Arabidopsis thaliana ECR – Very-long-chain enoyl-CoA reductase

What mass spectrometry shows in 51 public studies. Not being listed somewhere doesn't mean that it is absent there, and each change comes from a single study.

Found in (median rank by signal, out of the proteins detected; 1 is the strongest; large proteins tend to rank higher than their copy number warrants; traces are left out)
seed — rank 490 of 4400 (2 studies, 450 to 530)
root — rank 1400 of 5700 (6 studies, 940 to 2000)
cultured cells — rank 1400 of 5100 (2 studies, 900 to 1900)
seedling — rank 1300 of 4300 (15 studies, middle half 1200 to 1700)
shoot — rank 1400 of 4400 (5 studies, 1100 to 2400)
rosette — rank 1500 of 4600 (2 studies, 1100 to 1900)
leaf — rank 1300 of 2900 (6 studies, 1000 to 1900)
whole plant — rank 1700 of 4600 (5 studies, 800 to 4600)
mature pollen — rank 1600 of 3700 (1 study)
leaf epidermis — rank 1700 of 3700 (1 study)
dry seed — rank 1500 of 2800 (1 study)
leaf epidermis (Arabidopsis thaliana with Fusarium graminearum) — rank 1800 of 3600 (1 study)
cell suspension culture — rank 3100 of 4800 (1 study)

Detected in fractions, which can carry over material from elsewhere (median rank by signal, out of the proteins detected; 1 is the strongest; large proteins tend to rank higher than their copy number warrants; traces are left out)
inflorescence, nuclei-enriched extract — rank 250 of 3200 (1 study)
leaf, Golgi apparatus — rank 170 of 730 (1 study)
seed, polysomes — rank 470 of 5300 (1 study)
seed, monosomes — rank 560 of 6300 (1 study)
root, plasma membrane — rank 1000 of 4800 (1 study)

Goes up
seeds of Arabidopsis thaliana accession Cvi-0 vs seeds of Arabidopsis thaliana accession Col-0; Cvi-0 vs Col-0, imbibed seeds, monosomal fraction: 3.8-fold (n=3)

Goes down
leaves of 28-day-old Arabidopsis thaliana plants; pNHP1 line vs wild type: 1.5-fold (n=3)
leaves of 28-day-old Arabidopsis thaliana plants; pNHP2 line vs wild type: 2.3-fold (n=3)
whole seedlings of Arabidopsis thaliana Col-0 grown 3 days in the dark; 24 h white light vs 0 h (etiolated): 1.6-fold (n=3)
whole seedlings of Arabidopsis thaliana Col-0 grown 3 days in the dark; 48 h white light vs 0 h (etiolated): 1.7-fold (n=3)
Arabidopsis thaliana Col-0 plants; carbon starvation vs control with carbon: 1.8-fold (n=4)

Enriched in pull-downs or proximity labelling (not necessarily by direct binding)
anti-FLAG pull-downs from flowers of Arabidopsis thaliana; NRPD1-3xFLAG pull-down vs nrpd1-3 mutant without tag: 3.1-fold (n=3)
anti-GFP immunoprecipitates from nuclei of inflorescence meristems of Arabidopsis thaliana 35S:AP1-GR ap1 cal plants; FUL-GFP pull-down vs control anti-GFP IP without FUL-GFP: quantified only in IM FUL-GFP IP (n=2)
anti-GFP immunoprecipitates from nuclei of stage 12-16 pistils of Arabidopsis thaliana; FUL-GFP pull-down vs control anti-GFP IP without FUL-GFP: quantified only in Pistil FUL-GFP IP (n=3)
anti-GFP pull-downs from 7-day-old Arabidopsis thaliana seedlings expressing AP-3β-GFP vs anti-GFP pull-downs from 7-day-old Arabidopsis thaliana seedlings expressing GFP; AP-3β-GFP pull-down vs GFP alone: quantified only in AP-3β-GFP (n=2)
anti-FLAG immunoprecipitates from crosslinked nuclei of Arabidopsis thaliana seedlings; VRN1-FLAG line #37 IP vs IP in wild type without the transgene: 7.8-fold (n=2)
streptavidin pull-downs of biotinylated proteins from Arabidopsis thaliana seedlings expressing TurboID; ERC1-TurboID pull-down vs TurboID alone: 2.1-fold (n=3)